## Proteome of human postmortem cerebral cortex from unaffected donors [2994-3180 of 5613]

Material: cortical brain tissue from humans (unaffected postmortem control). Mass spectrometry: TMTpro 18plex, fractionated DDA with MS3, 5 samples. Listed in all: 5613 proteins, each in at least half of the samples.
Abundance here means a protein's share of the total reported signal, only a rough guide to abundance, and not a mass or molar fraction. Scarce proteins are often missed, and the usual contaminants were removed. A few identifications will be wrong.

{"Gene": "OPA3", "Protein id": "Q9H6K4", "Name": "Optic atrophy 3 protein", "Amount (ppm)": 22}
{"Gene": "EEFSEC", "Protein id": "P57772", "Name": "Selenocysteine-specific elongation factor", "Amount (ppm)": 22}
{"Gene": "DOCK10", "Protein id": "Q96BY6", "Name": "Dedicator of cytokinesis protein 10", "Amount (ppm)": 22}
{"Gene": "DNAJC3", "Protein id": "Q13217", "Name": "DnaJ homolog subfamily C member 3", "Amount (ppm)": 22}
{"Gene": "CNK3/IPCEF1/IPCEF1", "Protein id": "G9CGD6", "Name": "CNK3/IPCEF1 fusion protein", "Amount (ppm)": 22}
{"Gene": "TGFBI", "Protein id": "Q15582", "Name": "Transforming growth factor-beta-induced protein ig-h3", "Amount (ppm)": 22}
{"Gene": "MTPAP", "Protein id": "Q9NVV4", "Name": "Poly(A) RNA polymerase, mitochondrial", "Amount (ppm)": 22}
{"Gene": "EXOG", "Protein id": "Q9Y2C4", "Name": "Nuclease EXOG, mitochondrial", "Amount (ppm)": 22}
{"Gene": "FXR1", "Protein id": "P51114", "Name": "RNA-binding protein FXR1", "Amount (ppm)": 22}
{"Gene": "OPHN1", "Protein id": "O60890", "Name": "Oligophrenin-1", "Amount (ppm)": 22}
{"Gene": "SLC25A13", "Protein id": "Q9UJS0", "Name": "Electrogenic aspartate/glutamate antiporter SLC25A13, mitochondrial", "Amount (ppm)": 22}
{"Gene": "MYO9B", "Protein id": "Q13459", "Name": "Unconventional myosin-IXb", "Amount (ppm)": 22}
{"Gene": "VTI1A", "Protein id": "Q96AJ9", "Name": "Vesicle transport through interaction with t-SNAREs homolog 1A", "Amount (ppm)": 22}
{"Gene": "TTYH3", "Protein id": "Q9C0H2", "Name": "Protein tweety homolog 3", "Amount (ppm)": 22}
{"Gene": "OGFRL1", "Protein id": "Q5TC84", "Name": "Opioid growth factor receptor-like protein 1", "Amount (ppm)": 22}
{"Gene": "LTF", "Protein id": "P02788", "Name": "Lactotransferrin", "Amount (ppm)": 22}
{"Gene": "NAA10", "Protein id": "P41227", "Name": "N-alpha-acetyltransferase 10", "Amount (ppm)": 22}
{"Gene": "DNPEP", "Protein id": "Q9ULA0", "Name": "Aspartyl aminopeptidase", "Amount (ppm)": 22}
{"Gene": "WDR26", "Protein id": "Q9H7D7", "Name": "WD repeat-containing protein 26", "Amount (ppm)": 22}
{"Gene": "PMM1", "Protein id": "Q92871", "Name": "Phosphomannomutase 1", "Amount (ppm)": 22}
{"Gene": "PCDH7", "Protein id": "O60245", "Name": "Protocadherin-7", "Amount (ppm)": 22}
{"Gene": "PSD2", "Protein id": "Q9BQI7", "Name": "PH and SEC7 domain-containing protein 2", "Amount (ppm)": 22}
{"Gene": "PRRC2A", "Protein id": "P48634", "Name": "Protein PRRC2A", "Amount (ppm)": 22}
{"Gene": "CD5L", "Protein id": "O43866", "Name": "CD5 antigen-like", "Amount (ppm)": 21}
{"Gene": "PPP1R1A", "Protein id": "Q13522", "Name": "Protein phosphatase 1 regulatory subunit 1A", "Amount (ppm)": 21}
{"Gene": "UBE2Q1", "Protein id": "Q7Z7E8", "Name": "Ubiquitin-conjugating enzyme E2 Q1", "Amount (ppm)": 21}
{"Gene": "KIAA1671", "Protein id": "Q9BY89", "Name": "Uncharacterized protein KIAA1671", "Amount (ppm)": 21}
{"Gene": "MARK4", "Protein id": "Q96L34", "Name": "MAP/microtubule affinity-regulating kinase 4", "Amount (ppm)": 21}
{"Gene": "DEK", "Protein id": "P35659", "Name": "Protein DEK", "Amount (ppm)": 21}
{"Gene": "MRPL12", "Protein id": "P52815", "Name": "Large ribosomal subunit protein bL12m", "Amount (ppm)": 21}
{"Gene": "SLC17A6", "Protein id": "Q9P2U8", "Name": "Vesicular glutamate transporter 2", "Amount (ppm)": 21}
{"Gene": "HDAC2", "Protein id": "Q92769", "Name": "Histone deacetylase 2", "Amount (ppm)": 21}
{"Gene": "HNRNPLL", "Protein id": "Q8WVV9", "Name": "Heterogeneous nuclear ribonucleoprotein L-like", "Amount (ppm)": 21}
{"Gene": "STRIP1", "Protein id": "Q5VSL9", "Name": "Striatin-interacting protein 1", "Amount (ppm)": 21}
{"Gene": "VPS35L", "Protein id": "Q7Z3J2", "Name": "VPS35 endosomal protein-sorting factor-like", "Amount (ppm)": 21}
{"Gene": "TSC1", "Protein id": "Q92574", "Name": "Hamartin", "Amount (ppm)": 21}
{"Gene": "DMWD", "Protein id": "Q09019", "Name": "Dystrophia myotonica WD repeat-containing protein", "Amount (ppm)": 21}
{"Gene": "CERT1", "Protein id": "Q9Y5P4", "Name": "Ceramide transfer protein", "Amount (ppm)": 21}
{"Gene": "FAM120C", "Protein id": "Q9NX05", "Name": "Constitutive coactivator of PPAR-gamma-like protein 2", "Amount (ppm)": 21}
{"Gene": "MSRB2", "Protein id": "Q9Y3D2", "Name": "Methionine-R-sulfoxide reductase B2, mitochondrial", "Amount (ppm)": 21}
{"Gene": "DOCK1", "Protein id": "Q14185", "Name": "Dedicator of cytokinesis protein 1", "Amount (ppm)": 21}
{"Gene": "MMAB", "Protein id": "Q96EY8", "Name": "Corrinoid adenosyltransferase MMAB", "Amount (ppm)": 21}
{"Gene": "TMEM9B", "Protein id": "Q9NQ34", "Name": "Transmembrane protein 9B", "Amount (ppm)": 21}
{"Gene": "HEBP2", "Protein id": "Q9Y5Z4", "Name": "Heme-binding protein 2", "Amount (ppm)": 21}
{"Gene": "SLC2A13", "Protein id": "Q96QE2", "Name": "Proton myo-inositol cotransporter", "Amount (ppm)": 21}
{"Gene": "RPLP1", "Protein id": "P05386", "Name": "Large ribosomal subunit protein P1", "Amount (ppm)": 21}
{"Gene": "STRN4", "Protein id": "Q9NRL3", "Name": "Striatin-4", "Amount (ppm)": 21}
{"Gene": "NOS1", "Protein id": "P29475", "Name": "Nitric oxide synthase 1", "Amount (ppm)": 21}
{"Gene": "SPARC", "Protein id": "P09486", "Name": "SPARC", "Amount (ppm)": 21}
{"Gene": "AZGP1", "Protein id": "P25311", "Name": "Zinc-alpha-2-glycoprotein", "Amount (ppm)": 21}
{"Gene": "SUPT16H", "Protein id": "Q9Y5B9", "Name": "FACT complex subunit SPT16", "Amount (ppm)": 21}
{"Gene": "MSI2", "Protein id": "Q96DH6", "Name": "RNA-binding protein Musashi homolog 2", "Amount (ppm)": 21}
{"Gene": "TRAPPC6B", "Protein id": "Q86SZ2", "Name": "Trafficking protein particle complex subunit 6B", "Amount (ppm)": 21}
{"Gene": "VPS18", "Protein id": "Q9P253", "Name": "Vacuolar protein sorting-associated protein 18 homolog", "Amount (ppm)": 21}
{"Gene": "S100A16", "Protein id": "Q96FQ6", "Name": "Protein S100-A16", "Amount (ppm)": 21}
{"Gene": "CPNE8", "Protein id": "Q86YQ8", "Name": "Copine-8", "Amount (ppm)": 21}
{"Gene": "FBLN2", "Protein id": "P98095", "Name": "Fibulin-2", "Amount (ppm)": 21}
{"Gene": "TNS3", "Protein id": "Q68CZ2", "Name": "Tensin-3", "Amount (ppm)": 21}
{"Gene": "CNNM2", "Protein id": "Q9H8M5", "Name": "Metal transporter CNNM2", "Amount (ppm)": 21}
{"Gene": "UBR1", "Protein id": "Q8IWV7", "Name": "E3 ubiquitin-protein ligase UBR1", "Amount (ppm)": 21}
{"Gene": "SEC24C", "Protein id": "P53992", "Name": "Protein transport protein Sec24C", "Amount (ppm)": 21}
{"Gene": "FAF1", "Protein id": "Q9UNN5", "Name": "FAS-associated factor 1", "Amount (ppm)": 21}
{"Gene": "PTPN9", "Protein id": "P43378", "Name": "Tyrosine-protein phosphatase non-receptor type 9", "Amount (ppm)": 21}
{"Gene": "SYT17", "Protein id": "Q9BSW7", "Name": "Synaptotagmin-17", "Amount (ppm)": 21}
{"Gene": "CPNE7", "Protein id": "Q9UBL6", "Name": "Copine-7", "Amount (ppm)": 21}
{"Gene": "PLCB4", "Protein id": "Q15147", "Name": "1-phosphatidylinositol 4,5-bisphosphate phosphodiesterase beta-4", "Amount (ppm)": 21}
{"Gene": "TOMM34", "Protein id": "Q15785", "Name": "Mitochondrial import receptor subunit TOM34", "Amount (ppm)": 21}
{"Gene": "ECI1", "Protein id": "P42126", "Name": "Enoyl-CoA delta isomerase 1, mitochondrial", "Amount (ppm)": 21}
{"Gene": "ADCY5", "Protein id": "O95622", "Name": "Adenylate cyclase type 5", "Amount (ppm)": 21}
{"Gene": "HAPLN4", "Protein id": "Q86UW8", "Name": "Hyaluronan and proteoglycan link protein 4", "Amount (ppm)": 21}
{"Gene": "CPS1", "Protein id": "P31327", "Name": "Carbamoyl-phosphate synthase [ammonia], mitochondrial", "Amount (ppm)": 21}
{"Gene": "EIF4EBP2", "Protein id": "Q13542", "Name": "Eukaryotic translation initiation factor 4E-binding protein 2", "Amount (ppm)": 21}
{"Gene": "LZTS3", "Protein id": "O60299", "Name": "Leucine zipper putative tumor suppressor 3", "Amount (ppm)": 21}
{"Gene": "CHMP7", "Protein id": "Q8WUX9", "Name": "Charged multivesicular body protein 7", "Amount (ppm)": 21}
{"Gene": "VWA5A", "Protein id": "O00534", "Name": "von Willebrand factor A domain-containing protein 5A", "Amount (ppm)": 20}
{"Gene": "LAMTOR1", "Protein id": "Q6IAA8", "Name": "Ragulator complex protein LAMTOR1", "Amount (ppm)": 20}
{"Gene": "TM9SF3", "Protein id": "Q9HD45", "Name": "Transmembrane 9 superfamily member 3", "Amount (ppm)": 20}
{"Gene": "D2HGDH", "Protein id": "Q8N465", "Name": "D-2-hydroxyglutarate dehydrogenase, mitochondrial", "Amount (ppm)": 20}
{"Gene": "CASKIN2", "Protein id": "Q8WXE0", "Name": "Caskin-2", "Amount (ppm)": 20}
{"Gene": "AARSD1", "Protein id": "Q9BTE6", "Name": "Alanyl-tRNA editing protein Aarsd1", "Amount (ppm)": 20}
{"Gene": "FAM171A1", "Protein id": "Q5VUB5", "Name": "Protein FAM171A1", "Amount (ppm)": 20}
{"Gene": "TOP1", "Protein id": "P11387", "Name": "DNA topoisomerase 1", "Amount (ppm)": 20}
{"Gene": "BABAM2", "Protein id": "Q9NXR7", "Name": "BRISC and BRCA1-A complex member 2", "Amount (ppm)": 20}
{"Gene": "GRIA4", "Protein id": "P48058", "Name": "Glutamate receptor 4", "Amount (ppm)": 20}
{"Gene": "BRI3BP", "Protein id": "Q8WY22", "Name": "BRI3-binding protein", "Amount (ppm)": 20}
{"Gene": "DPP7", "Protein id": "Q9UHL4", "Name": "Dipeptidyl peptidase 2", "Amount (ppm)": 20}
{"Gene": "CES1", "Protein id": "P23141", "Name": "Liver carboxylesterase 1", "Amount (ppm)": 20}
{"Gene": "CACNA1A", "Protein id": "O00555", "Name": "Voltage-dependent P/Q-type calcium channel subunit alpha-1A", "Amount (ppm)": 20}
{"Gene": "FABP4", "Protein id": "P15090", "Name": "Fatty acid-binding protein, adipocyte", "Amount (ppm)": 20}
{"Gene": "GAA", "Protein id": "P10253", "Name": "Lysosomal alpha-glucosidase", "Amount (ppm)": 20}
{"Gene": "ISYNA1", "Protein id": "Q9NPH2", "Name": "Inositol-3-phosphate synthase 1", "Amount (ppm)": 20}
{"Gene": "ARMCX3", "Protein id": "Q9UH62", "Name": "Armadillo repeat-containing X-linked protein 3", "Amount (ppm)": 20}
{"Gene": "S1PR1", "Protein id": "P21453", "Name": "Sphingosine 1-phosphate receptor 1", "Amount (ppm)": 20}
{"Gene": "FYTTD1", "Protein id": "Q96QD9", "Name": "UAP56-interacting factor", "Amount (ppm)": 20}
{"Gene": "SHISA4", "Protein id": "Q96DD7", "Name": "Protein shisa-4", "Amount (ppm)": 20}
{"Gene": "DAZAP1", "Protein id": "Q96EP5", "Name": "DAZ-associated protein 1", "Amount (ppm)": 20}
{"Gene": "MSRA", "Protein id": "Q9UJ68", "Name": "Mitochondrial peptide methionine sulfoxide reductase", "Amount (ppm)": 20}
{"Gene": "DPM1", "Protein id": "O60762", "Name": "Dolichol-phosphate mannosyltransferase subunit 1", "Amount (ppm)": 20}
{"Gene": "ROBO1", "Protein id": "Q9Y6N7", "Name": "Roundabout homolog 1", "Amount (ppm)": 20}
{"Gene": "RBM8A", "Protein id": "Q9Y5S9", "Name": "RNA-binding protein 8A", "Amount (ppm)": 20}
{"Gene": "SEZ6L2", "Protein id": "Q6UXD5", "Name": "Seizure 6-like protein 2", "Amount (ppm)": 20}
{"Gene": "S100A4", "Protein id": "P26447", "Name": "Protein S100-A4", "Amount (ppm)": 20}
{"Gene": "APOC1", "Protein id": "P02654", "Name": "Apolipoprotein C-I", "Amount (ppm)": 20}
{"Gene": "ALDH3A2", "Protein id": "P51648", "Name": "Aldehyde dehydrogenase family 3 member A2", "Amount (ppm)": 20}
{"Gene": "CLEC3B", "Protein id": "P05452", "Name": "Tetranectin", "Amount (ppm)": 20}
{"Gene": "RANBP9", "Protein id": "Q96S59", "Name": "Ran-binding protein 9", "Amount (ppm)": 20}
{"Gene": "RMND1", "Protein id": "Q9NWS8", "Name": "Required for meiotic nuclear division protein 1 homolog", "Amount (ppm)": 20}
{"Gene": "KPNA4", "Protein id": "O00629", "Name": "Importin subunit alpha-3", "Amount (ppm)": 20}
{"Gene": "PLA2G6", "Protein id": "O60733", "Name": "85/88 kDa calcium-independent phospholipase A2", "Amount (ppm)": 20}
{"Gene": "MRPL2", "Protein id": "Q5T653", "Name": "Large ribosomal subunit protein uL2m", "Amount (ppm)": 20}
{"Gene": "GBA1", "Protein id": "P04062", "Name": "Lysosomal acid glucosylceramidase", "Amount (ppm)": 20}
{"Gene": "VAMP7", "Protein id": "P51809", "Name": "Vesicle-associated membrane protein 7", "Amount (ppm)": 20}
{"Gene": "SLC30A1", "Protein id": "Q9Y6M5", "Name": "Proton-coupled zinc antiporter SLC30A1", "Amount (ppm)": 20}
{"Gene": "ACBD3", "Protein id": "Q9H3P7", "Name": "Golgi resident protein GCP60", "Amount (ppm)": 20}
{"Gene": "PPCS", "Protein id": "Q9HAB8", "Name": "Phosphopantothenate--cysteine ligase", "Amount (ppm)": 20}
{"Gene": "DIAPH2", "Protein id": "O60879", "Name": "Protein diaphanous homolog 2", "Amount (ppm)": 20}
{"Gene": "C1QL3/C1QL2", "Protein id": "Q5VWW1", "Name": "Complement C1q-like protein 3", "Amount (ppm)": 20}
{"Gene": "GCA", "Protein id": "P28676", "Name": "Grancalcin", "Amount (ppm)": 20}
{"Gene": "MAP3K5", "Protein id": "Q99683", "Name": "Mitogen-activated protein kinase kinase kinase 5", "Amount (ppm)": 20}
{"Gene": "TRAPPC8", "Protein id": "Q9Y2L5", "Name": "Trafficking protein particle complex subunit 8", "Amount (ppm)": 20}
{"Gene": "PODXL", "Protein id": "O00592", "Name": "Podocalyxin", "Amount (ppm)": 20}
{"Gene": "ITM2C", "Protein id": "Q9NQX7", "Name": "Integral membrane protein 2C", "Amount (ppm)": 20}
{"Gene": "SNTB2", "Protein id": "Q13425", "Name": "Beta-2-syntrophin", "Amount (ppm)": 20}
{"Gene": "HLA-A", "Protein id": "P04439", "Name": "HLA class I histocompatibility antigen, A alpha chain", "Amount (ppm)": 20}
{"Gene": "ARHGAP23", "Protein id": "Q9P227", "Name": "Rho GTPase-activating protein 23", "Amount (ppm)": 20}
{"Gene": "PPP2R5A", "Protein id": "Q15172", "Name": "Serine/threonine-protein phosphatase 2A 56 kDa regulatory subunit alpha isoform", "Amount (ppm)": 20}
{"Gene": "HCFC1", "Protein id": "P51610", "Name": "Host cell factor 1", "Amount (ppm)": 20}
{"Gene": "BCAT2", "Protein id": "O15382", "Name": "Branched-chain-amino-acid aminotransferase, mitochondrial", "Amount (ppm)": 20}
{"Gene": "TTLL12", "Protein id": "Q14166", "Name": "Tubulin--tyrosine ligase-like protein 12", "Amount (ppm)": 20}
{"Gene": "INO80", "Protein id": "Q9ULG1", "Name": "Chromatin-remodeling ATPase INO80", "Amount (ppm)": 20}
{"Gene": "ARHGEF9", "Protein id": "O43307", "Name": "Rho guanine nucleotide exchange factor 9", "Amount (ppm)": 20}
{"Gene": "KAZN", "Protein id": "Q674X7", "Name": "Kazrin", "Amount (ppm)": 19}
{"Gene": "PCYT1A/PCYT1B", "Protein id": "P49585", "Name": "Choline-phosphate cytidylyltransferase A", "Amount (ppm)": 19}
{"Gene": "NRXN2", "Protein id": "Q9P2S2", "Name": "Neurexin-2", "Amount (ppm)": 19}
{"Gene": "PPAT", "Protein id": "Q06203", "Name": "Amidophosphoribosyltransferase", "Amount (ppm)": 19}
{"Gene": "H1-3", "Protein id": "P16402", "Name": "Histone H1.3", "Amount (ppm)": 19}
{"Gene": "LRRC4B", "Protein id": "Q9NT99", "Name": "Leucine-rich repeat-containing protein 4B", "Amount (ppm)": 19}
{"Gene": "NOLC1", "Protein id": "Q14978", "Name": "Nucleolar and coiled-body phosphoprotein 1", "Amount (ppm)": 19}
{"Gene": "PLEKHA1", "Protein id": "Q9HB21", "Name": "Pleckstrin homology domain-containing family A member 1", "Amount (ppm)": 19}
{"Gene": "PFDN4", "Protein id": "Q9NQP4", "Name": "Prefoldin subunit 4", "Amount (ppm)": 19}
{"Gene": "GATD1", "Protein id": "Q8NB37", "Name": "Glutamine amidotransferase-like class 1 domain-containing protein 1", "Amount (ppm)": 19}
{"Gene": "SSR1", "Protein id": "P43307", "Name": "Translocon-associated protein subunit alpha", "Amount (ppm)": 19}
{"Gene": "HTRA2", "Protein id": "O43464", "Name": "Serine protease HTRA2, mitochondrial", "Amount (ppm)": 19}
{"Gene": "MTMR10", "Protein id": "Q9NXD2", "Name": "Myotubularin-related protein 10", "Amount (ppm)": 19}
{"Gene": "APOC3", "Protein id": "P02656", "Name": "Apolipoprotein C-III", "Amount (ppm)": 19}
{"Gene": "TOMM22", "Protein id": "Q9NS69", "Name": "Mitochondrial import receptor subunit TOM22 homolog", "Amount (ppm)": 19}
{"Gene": "PAK5", "Protein id": "Q9P286", "Name": "Serine/threonine-protein kinase PAK 5", "Amount (ppm)": 19}
{"Gene": "SLC15A2", "Protein id": "Q16348", "Name": "Solute carrier family 15 member 2", "Amount (ppm)": 19}
{"Gene": "ZZEF1", "Protein id": "O43149", "Name": "Zinc finger ZZ-type and EF-hand domain-containing protein 1", "Amount (ppm)": 19}
{"Gene": "BBOX1", "Protein id": "O75936", "Name": "Gamma-butyrobetaine dioxygenase", "Amount (ppm)": 19}
{"Gene": "FAM177A1", "Protein id": "Q8N128", "Name": "Protein FAM177A1", "Amount (ppm)": 19}
{"Gene": "HDAC11", "Protein id": "Q96DB2", "Name": "Histone deacetylase 11", "Amount (ppm)": 19}
{"Gene": "NUP155", "Protein id": "O75694", "Name": "Nuclear pore complex protein Nup155", "Amount (ppm)": 19}
{"Gene": "SMARCC2", "Protein id": "Q8TAQ2", "Name": "SWI/SNF complex subunit SMARCC2", "Amount (ppm)": 19}
{"Gene": "EIF3K", "Protein id": "Q9UBQ5", "Name": "Eukaryotic translation initiation factor 3 subunit K", "Amount (ppm)": 19}
{"Gene": "ILDR2", "Protein id": "Q71H61", "Name": "Immunoglobulin-like domain-containing receptor 2", "Amount (ppm)": 19}
{"Gene": "EDC4", "Protein id": "Q6P2E9", "Name": "Enhancer of mRNA-decapping protein 4", "Amount (ppm)": 19}
{"Gene": "BCL2L13", "Protein id": "Q9BXK5", "Name": "Bcl-2-like protein 13", "Amount (ppm)": 19}
{"Gene": "APBB1", "Protein id": "O00213", "Name": "Amyloid beta precursor protein binding family B member 1", "Amount (ppm)": 19}
{"Gene": "WASHC4", "Protein id": "Q2M389", "Name": "WASH complex subunit 4", "Amount (ppm)": 19}
{"Gene": "FMOD", "Protein id": "Q06828", "Name": "Fibromodulin", "Amount (ppm)": 19}
{"Gene": "MRPS9", "Protein id": "P82933", "Name": "Small ribosomal subunit protein uS9m", "Amount (ppm)": 19}
{"Gene": "OLFM2", "Protein id": "O95897", "Name": "Noelin-2", "Amount (ppm)": 19}
{"Gene": "TMEM132B", "Protein id": "Q14DG7", "Name": "Transmembrane protein 132B", "Amount (ppm)": 19}
{"Gene": "ADSL", "Protein id": "P30566", "Name": "Adenylosuccinate lyase", "Amount (ppm)": 19}
{"Gene": "EMD", "Protein id": "P50402", "Name": "Emerin", "Amount (ppm)": 19}
{"Gene": "GFUS", "Protein id": "Q13630", "Name": "GDP-L-fucose synthase", "Amount (ppm)": 19}
{"Gene": "LYRM4", "Protein id": "Q9HD34", "Name": "LYR motif-containing protein 4", "Amount (ppm)": 19}
{"Gene": "FUBP3", "Protein id": "Q96I24", "Name": "Far upstream element-binding protein 3", "Amount (ppm)": 19}
{"Gene": "MAPK8", "Protein id": "P45983", "Name": "Mitogen-activated protein kinase 8", "Amount (ppm)": 19}
{"Gene": "SLC7A5", "Protein id": "Q01650", "Name": "Large neutral amino acids transporter small subunit 1", "Amount (ppm)": 19}
{"Gene": "ALDH18A1", "Protein id": "P54886", "Name": "Delta-1-pyrroline-5-carboxylate synthase", "Amount (ppm)": 19}
{"Gene": "RFTN2", "Protein id": "Q52LD8", "Name": "Raftlin-2", "Amount (ppm)": 19}
{"Gene": "HOOK1", "Protein id": "Q9UJC3", "Name": "Protein Hook homolog 1", "Amount (ppm)": 19}
{"Gene": "FTO", "Protein id": "Q9C0B1", "Name": "Alpha-ketoglutarate-dependent dioxygenase FTO", "Amount (ppm)": 19}
{"Gene": "C11orf68", "Protein id": "Q9H3H3", "Name": "UPF0696 protein C11orf68", "Amount (ppm)": 19}
{"Gene": "LAMTOR2", "Protein id": "Q9Y2Q5", "Name": "Ragulator complex protein LAMTOR2", "Amount (ppm)": 19}
{"Gene": "TSC22D3", "Protein id": "Q99576", "Name": "TSC22 domain family protein 3", "Amount (ppm)": 19}
{"Gene": "CBX5", "Protein id": "P45973", "Name": "Chromobox protein homolog 5", "Amount (ppm)": 19}
{"Gene": "FAM98A", "Protein id": "Q8NCA5", "Name": "Protein FAM98A", "Amount (ppm)": 19}
{"Gene": "CMTM5", "Protein id": "Q96DZ9", "Name": "CKLF-like MARVEL transmembrane domain-containing protein 5", "Amount (ppm)": 19}
{"Gene": "SPR", "Protein id": "P35270", "Name": "Sepiapterin reductase", "Amount (ppm)": 19}
{"Gene": "GPC4", "Protein id": "O75487", "Name": "Glypican-4", "Amount (ppm)": 19}
{"Gene": "PAIP1", "Protein id": "Q9H074", "Name": "Polyadenylate-binding protein-interacting protein 1", "Amount (ppm)": 19}
{"Gene": "GRSF1", "Protein id": "Q12849", "Name": "G-rich sequence factor 1", "Amount (ppm)": 19}
{"Gene": "SLITRK1", "Protein id": "Q96PX8", "Name": "SLIT and NTRK-like protein 1", "Amount (ppm)": 18}
{"Gene": "TMA7/TMA7B", "Protein id": "Q9Y2S6", "Name": "Translation machinery-associated protein 7", "Amount (ppm)": 18}